PDZD8, PDZ domain containing 8 in Chlorocebus sabaeus

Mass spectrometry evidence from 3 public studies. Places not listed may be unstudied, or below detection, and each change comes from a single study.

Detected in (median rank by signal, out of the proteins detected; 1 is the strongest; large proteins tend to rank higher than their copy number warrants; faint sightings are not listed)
Vero E6 cells  #2500 of 5100 (2 studies, 2100 to 2900)
COS-7 cells  #3300 of 7900 (1 study)
Vero E6 cells (Chlorocebus sabaeus with Severe acute respiratory syndrome coronavirus 2)  #2700 of 5200 (2 studies, 2600 to 2700)